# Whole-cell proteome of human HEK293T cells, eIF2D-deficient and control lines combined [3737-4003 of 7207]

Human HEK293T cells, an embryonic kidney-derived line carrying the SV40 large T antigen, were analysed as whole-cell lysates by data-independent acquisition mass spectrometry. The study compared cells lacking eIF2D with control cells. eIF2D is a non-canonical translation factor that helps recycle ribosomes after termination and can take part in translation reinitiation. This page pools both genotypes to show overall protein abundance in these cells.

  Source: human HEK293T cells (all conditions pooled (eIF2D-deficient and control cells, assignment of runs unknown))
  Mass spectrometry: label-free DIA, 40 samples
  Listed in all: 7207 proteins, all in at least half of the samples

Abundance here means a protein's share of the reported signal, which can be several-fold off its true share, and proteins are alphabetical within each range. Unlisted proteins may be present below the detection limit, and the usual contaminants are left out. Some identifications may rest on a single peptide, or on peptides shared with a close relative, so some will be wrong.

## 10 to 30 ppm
  Malonate--CoA ligase ACSF3, mitochondrial (ACSF3)
  Actin, gamma-enteric smooth muscle (ACTG2)
  ATPase family gene 2 protein homolog B (AFG2B)
  A-kinase anchor protein 9 (AKAP9)
  GDP-Man:Man(3)GlcNAc(2)-PP-Dol alpha-1,2-mannosyltransferase (ALG11)
  Anaphase-promoting complex subunit 10 (ANAPC10)
  Ankyrin-3 (ANK3)
  Ankyrin repeat and SAM domain-containing protein 1A (ANKS1A)
  Anoctamin-10 (ANO10)
  Amyloid-beta precursor protein (APP)
  Serine/threonine-protein kinase A-Raf (ARAF)
  Rho guanine nucleotide exchange factor 7 (ARHGEF7/ARHGEF6)
  AT-rich interactive domain-containing protein 1B (ARID1B)
  Protein ARK2N (ARK2N)
  ADP-ribosylation factor-like protein 5A (ARL5A)
  Armadillo repeat-containing protein 8 (ARMC8)
  ATPase family AAA domain-containing protein 5 (ATAD5)
  Cyclic AMP-dependent transcription factor ATF-7 (ATF7)
  Copper transport protein ATOX1 (ATOX1)
  Cell death regulator Aven (AVEN)
  HMG box transcription factor BBX (BBX)
  B-cell lymphoma/leukemia 10 (BCL10)
  Integrator complex assembly factor BRAT1 (BRAT1)
  Bromodomain-containing protein 1 (BRD1)
  Bromodomain-containing protein 2 (BRD2)
  Bromodomain-containing protein 7 (BRD7)
  Calcium-binding protein 39 (CAB39)
  Calcineurin-binding protein cabin-1 (CABIN1)
  Voltage-dependent calcium channel subunit alpha-2/delta-1 (CACNA2D1)
  Calcium/calmodulin-dependent protein kinase type II subunit beta (CAMK2B/CAMK2D)
  Calcium/calmodulin-dependent protein kinase type II subunit gamma (CAMK2G)
  Collagen and calcium-binding EGF domain-containing protein 1 (CCBE1)
  Cell division cycle protein 20 homolog (CDC20)
  Cdc42 effector protein 1 (CDC42EP1)
  Cyclin-dependent kinase 12 (CDK12)
  Chromodomain Y-like protein (CDYL)
  Centromere protein N (CENPN)
  Centrosomal protein of 170 kDa (CEP170)
  Centrosomal protein of 55 kDa (CEP55)
  Centrin-2 (CETN2)
  Centrin-3 (CETN3)
  Cingulin (CGN)
  Chromodomain-helicase-DNA-binding protein 8 (CHD8)
  Calponin-2 (CNN2)
  CCR4-NOT transcription complex subunit 2 (CNOT2)
  CCR4-NOT transcription complex subunit 4 (CNOT4)
  CCR4-NOT transcription complex subunit 8 (CNOT8)
  Conserved oligomeric Golgi complex subunit 6 (COG6)
  COMM domain-containing protein 5 (COMMD5)
  COMM domain-containing protein 8 (COMMD8)
  Catechol O-methyltransferase (COMT)
  NADPH-dependent 3-demethoxyubiquinone 3-hydroxylase, mitochondrial (COQ7)
  Coronin-1C (CORO1C)
  Cleavage stimulation factor subunit 2 tau variant (CSTF2T)
  CTD small phosphatase-like protein 2 (CTDSPL2)
  Procathepsin L (CTSL)
  CTTNBP2 N-terminal-like protein (CTTNBP2NL)
  Cytohesin-1 (CYTH1)
  D-2-hydroxyglutarate dehydrogenase, mitochondrial (D2HGDH)
  Dystroglycan 1 (DAG1)
  DDB1- and CUL4-associated factor 16 (DCAF16)
  mRNA-decapping enzyme 1B (DCP1B)
  ATP-dependent RNA helicase DDX55 (DDX55)
  DENN domain-containing protein 11 (DENND11)
  Derlin-2 (DERL2)
  Protein DGCR6 (DGCR6)
  Dynein axonemal assembly factor 10 (DNAAF10)
  DNA (cytosine-5)-methyltransferase 3B (DNMT3B/DNMT3A)
  Protein DPCD (DPCD)
  Diphthine methyl ester synthase (DPH5)
  Dipeptidyl peptidase 3 (DPP3)
  Protein C-mannosyl-transferase DPY19L1 (DPY19L1)
  Dihydropyrimidinase-related protein 4 (DPYSL4)
  Dystonin (DST)
  Denticleless protein homolog (DTL)
  Dystrobrevin beta (DTNB/DTNA)
  Cytoplasmic dynein 1 intermediate chain 2 (DYNC1I2)
  Cytoplasmic dynein 2 intermediate chain 2 (DYNC2I2)
  Elongation factor-like GTPase 1 (EFL1)
  EH domain-binding protein 1 (EHBP1)
  Elongin-A (ELOA)
  ER membrane protein complex subunit 10 (EMC10)
  Ectonucleotide pyrophosphatase/phosphodiesterase family member 1 (ENPP1)
  Bis(5'-adenosyl)-triphosphatase ENPP4 (ENPP4)
  Endosome-associated-trafficking regulator 1 (ENTR1)
  Epiplakin (EPPK1/PLEC)
  Epidermal growth factor receptor substrate 15 (EPS15)
  ELKS/Rab6-interacting/CAST family member 1 (ERC1)
  Splicing factor ESS-2 homolog (ESS2)
  Persulfide dioxygenase ETHE1, mitochondrial (ETHE1)
  Constitutive coactivator of peroxisome proliferator-activated receptor gamma (FAM120B)
  FAST kinase domain-containing protein 3, mitochondrial (FASTKD3)
  F-box only protein 28 (FBXO28)
  Peptidyl-prolyl cis-trans isomerase FKBP7 (FKBP7)
  Peptidyl-prolyl cis-trans isomerase FKBP9 (FKBP9)
  Forkhead box protein K2 (FOXK2)
  FAD-dependent oxidoreductase domain-containing protein 1 (FOXRED1)
  Galanin peptides (GAL)
  Glutamyl-tRNA(Gln) amidotransferase subunit B, mitochondrial (GATB)
  Gem-associated protein 2 (GEMIN2)
  ADP-ribosylation factor-binding protein GGA1 (GGA1)
  ADP-ribosylation factor-binding protein GGA2 (GGA2)
  GH3 domain-containing protein (GHDC)
  GPN-loop GTPase 3 (GPN3)
  Protein Aster-A (GRAMD1A)
  GrpE protein homolog 2, mitochondrial (GRPEL2)
  Glycogen synthase kinase-3 beta (GSK3B)
  GSK3B-interacting protein (GSKIP)
  HAUS augmin-like complex subunit 4 (HAUS4)
  Haloacid dehalogenase-like hydrolase domain-containing protein 3 (HDHD3)
  Probable helicase with zinc finger domain (HELZ)
  Homeobox protein Hox-D13 (HOXD13)
  Estradiol 17-beta-dehydrogenase 11 (HSD17B11)
  Putative heat shock protein HSP 90-alpha A4 (HSP90AA4P)
  Serine protease HTRA2, mitochondrial (HTRA2)
  Intraflagellar transport protein 56 (IFT56)
  Inositol polyphosphate 5-phosphatase K (INPP5K)
  Integrator complex subunit 11 (INTS11)
  Integrator complex subunit 4 (INTS4)
  Junctional adhesion molecule C (JAM3)
  BTB/POZ domain-containing protein KCTD15 (KCTD15)
  Lysine-specific histone demethylase 2 (KDM1B)
  3-ketodihydrosphingosine reductase (KDSR)
  Dyslexia-associated protein KIAA0319-like protein (KIAA0319L)
  Kinesin light chain 2 (KLC2/KLC4)
  Keratin, type I cytoskeletal 18 (KRT18)
  Endoribonuclease LACTB2 (LACTB2)
  LIM domain-containing protein 1 (LIMD1)
  Protein lin-9 homolog (LIN9)
  ADP-ribose glycohydrolase MACROD1 (MACROD1)
  Mitotic spindle assembly checkpoint protein MAD2B (MAD2L2)
  Dual specificity mitogen-activated protein kinase kinase 7 (MAP2K7)
  MAU2 chromatid cohesion factor homolog (MAU2)
  Methyl-CpG-binding protein 2 (MECP2)
  Homeobox protein Meis1 (MEIS1/MEIS2)
  N(6)-adenosine-methyltransferase catalytic subunit METTL3 (METTL3)
  E3 ubiquitin-protein ligase Midline-1 (MID1)
  Motile sperm domain-containing protein 2 (MOSPD2)
  Large ribosomal subunit protein uL14m (MRPL14)
  Unconventional myosin-Ie (MYO1E)
  Neutral cholesterol ester hydrolase 1 (NCEH1)
  Protein arginine methyltransferase NDUFAF7, mitochondrial (NDUFAF7)
  NADH dehydrogenase [ubiquinone] 1 beta subcomplex subunit 11, mitochondrial (NDUFB11)
  Merlin (NF2)
  Cysteine desulfurase (NFS1)
  Nicotinamide/nicotinic acid mononucleotide adenylyltransferase 1 (NMNAT1)
  Cytosolic purine 5'-nucleotidase (NT5C2)
  Bis(5'-nucleosyl)-tetraphosphatase [asymmetrical] (NUDT2)
  Protein numb homolog (NUMB)
  Oxysterol-binding protein-related protein 6 (OSBPL6)
  Osteopetrosis-associated transmembrane protein 1 (OSTM1)
  Esterase OVCA2 (OVCA2)
  PALM2-AKAP2 fusion protein (PALM2AKAP2)
  Partitioning defective 3 homolog (PARD3)
  PAX-interacting protein 1 (PAXIP1)
  Propionyl-CoA carboxylase alpha chain, mitochondrial (PCCA)
  PCI domain-containing protein 2 (PCID2)
  Pericentrin (PCNT)
  Phosducin-like protein 3 (PDCL3)
  Inactive tyrosine-protein kinase PEAK1 (PEAK1)
  Phosphorylase b kinase regulatory subunit beta (PHKB)
  GPI ethanolamine phosphate transferase 2, catalytic subunit (PIGG)
  Phosphatidylinositol 3-kinase catalytic subunit type 3 (PIK3C3)
  1-phosphatidylinositol 4,5-bisphosphate phosphodiesterase beta-3 (PLCB3)
  Pleckstrin homology domain-containing family F member 2 (PLEKHF2)
  Plexin-A1 (PLXNA1)
  Arginine/serine-rich protein PNISR (PNISR)
  Paraneoplastic antigen Ma1 (PNMA1)
  DNA polymerase epsilon subunit 4 (POLE4)
  DNA-directed RNA polymerase II subunit RPB3 (POLR2C)
  RING-type E3 ubiquitin-protein ligase PPIL2 (PPIL2)
  Protein kinase C alpha type (PRKCA)
  Interferon-inducible double-stranded RNA-dependent protein kinase activator A (PRKRA)
  Phosphoribosyl pyrophosphate synthase-associated protein 1 (PRPSAP1)
  Exopolyphosphatase PRUNE1 (PRUNE1)
  Tyrosine-protein phosphatase non-receptor type 14 (PTPN14)
  Tyrosine-protein phosphatase non-receptor type 23 (PTPN23)
  Putative peptidyl-tRNA hydrolase PTRHD1 (PTRHD1)
  Ras-related protein Rab-33B (RAB33B)
  Rab GTPase-activating protein 1 (RABGAP1)
  Ran-binding protein 9 (RANBP9)
  Ran guanine nucleotide release factor (RANGRF)
  Ras-related protein Rap-1A (RAP1A)
  Probable arginine--tRNA ligase, mitochondrial (RARS2)
  Putative ribosome-binding factor A, mitochondrial (RBFA)
  Probable RNA-binding protein 19 (RBM19)
  RCC1-like G exchanging factor-like protein (RCC1L)
  Arginine-glutamic acid dipeptide repeats protein (RERE)
  Refilin-B (RFLNB)
  Regulator of MON1-CCZ1 complex (RMC1)
  E3 ubiquitin ligase RNF121 (RNF121)
  E3 ubiquitin-protein ligase RNF123 (RNF123)
  E3 ubiquitin-protein ligase RNF138 (RNF138)
  Ribose-5-phosphate isomerase (RPIA)
  Regulatory-associated protein of mTOR (RPTOR)
  Ras-related GTP-binding protein C (RRAGC)
  Retrotransposon Gag-like protein 8C (RTL8C/RTL8A)
  Protein RUFY3 (RUFY3/RUFY2/RUFY1)
  AP-4 complex accessory subunit RUSC1 (RUSC1)
  Protein Smaug homolog 2 (SAMD4B)
  NAD(+) hydrolase SARM1 (SARM1)
  Secernin-3 (SCRN3)
  Protein transport protein Sec24D (SEC24D)
  Histone-lysine N-methyltransferase SETD2 (SETD2)
  Sedoheptulokinase (SHPK)
  NAD-dependent protein deacetylase sirtuin-1 (SIRT1)
  Excitatory amino acid transporter 1 (SLC1A3)
  Long-chain fatty acid transport protein 2 (SLC27A2)
  Proton-coupled zinc antiporter SLC30A1 (SLC30A1)
  Choline transporter-like protein 1 (SLC44A1)
  Sarcolemmal membrane-associated protein (SLMAP)
  Small integral membrane protein 11 (SMIM11)
  E3 ubiquitin-protein ligase SMURF1 (SMURF1)
  Alpha-synuclein (SNCA)
  Smad nuclear-interacting protein 1 (SNIP1)
  Sperm-associated antigen 5 (SPAG5)
  Serine racemase (SRR)
  Signal transducer and activator of transcription 5B (STAT5B)
  Double-stranded RNA-binding protein Staufen homolog 2 (STAU2)
  Stomatin (STOM)
  SUN domain-containing protein 1 (SUN1)
  Pre-mRNA-splicing factor SYF2 (SYF2)
  Transcription initiation factor TFIID subunit 6 (TAF6)
  TBC1 domain family member 9B (TBC1D9B)
  Transcription factor 20 (TCF20)
  Transcription factor AP-2-alpha (TFAP2A/TFAP2B)
  Acyl-coenzyme A thioesterase THEM4 (THEM4)
  Threonine synthase-like 1 (THNSL1)
  Talin-2 (TLN2)
  Transmembrane protein 11, mitochondrial (TMEM11)
  Transmembrane protein 131 (TMEM131)
  Proton-transporting V-type ATPase complex assembly regulator TMEM9 (TMEM9)
  Transmembrane and ubiquitin-like domain-containing protein 1 (TMUB1)
  Trinucleotide repeat-containing gene 6B protein (TNRC6B)
  DNA topoisomerase 3-beta-1 (TOP3B)
  Torsin-3A (TOR3A)
  TRAF3-interacting protein 1 (TRAF3IP1)
  Trafficking protein particle complex subunit 12 (TRAPPC12)
  TP53-regulated inhibitor of apoptosis 1 (TRIAP1)
  Thyroid receptor-interacting protein 6 (TRIP6)
  tRNA (guanine(10)-N(2))-methyltransferase TRMT11 (TRMT11)
  Mitochondrial tRNA-specific 2-thiouridylase 1 (TRMU)
  tRNA-splicing endonuclease subunit Sen15 (TSEN15)
  18S rRNA aminocarboxypropyltransferase (TSR3)
  Twinkle mtDNA helicase (TWNK)
  Ubiquitin-like modifier-activating enzyme 5 (UBA5)
  Ubiquitin-associated domain-containing protein 2 (UBAC2)
  E3 ubiquitin-protein ligase UBR2 (UBR2)
  2-hydroxyacylsphingosine 1-beta-galactosyltransferase (UGT8)
  Protein unc-13 homolog B (UNC13B)
  Deubiquitinating protein VCPIP1 (VCPIP1)
  Intermembrane lipid transfer protein VPS13C (VPS13C)
  Vacuolar protein sorting-associated protein 33A (VPS33A)
  Vesicle transport through interaction with t-SNAREs homolog 1A (VTI1A)
  von Willebrand factor A domain-containing protein 8 (VWA8)
  WD repeat-containing protein 55 (WDR55)
  WD repeat-containing protein 89 (WDR89)
  DNA repair protein complementing XP-A cells (XPA)
  Xyloside xylosyltransferase 1 (XXYLT1)
  YY1-associated factor 2 (YAF2)
  Synaptobrevin homolog YKT6 (YKT6)
  Zinc finger and BTB domain-containing protein 11 (ZBTB11)
  Zinc finger CCCH domain-containing protein 7B (ZC3H7B)
  MYND-type zinc finger-containing chromatin reader ZMYND8 (ZMYND8)
  Zinc finger protein 280D (ZNF280D/ZNF280C)
  Zinc finger protein 689 (ZNF689)
  Outer kinetochore KNL1 complex subunit ZWINT (ZWINT)